## Chlorocebus sabaeus HIP1R Huntingtin interacting protein 1 related

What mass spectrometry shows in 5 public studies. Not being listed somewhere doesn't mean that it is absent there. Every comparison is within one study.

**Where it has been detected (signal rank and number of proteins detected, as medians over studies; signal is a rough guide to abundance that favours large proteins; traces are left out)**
- Vero E6 cells; rank 1200 of 5100 (2 studies, 590 to 1900)
- Vero E6 cells (Chlorocebus sabaeus with Severe acute respiratory syndrome coronavirus 2); rank 1900 of 4400 (3 studies, 660 to 2100)
- COS-7 cells; rank 3200 of 7900 (1 study)

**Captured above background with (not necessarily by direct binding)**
- GFP-Rac1 Q61L pull-down vs GFP alone, in anti-GFP pull-downs from transfected COS7 cells: quantified only in Rac1 Q61L (n=3)
- GFP-Rac1 P29S/Q61L pull-down vs GFP alone, in anti-GFP pull-downs from transfected COS7 cells: quantified only in Rac1 P29S/Q61L (n=3)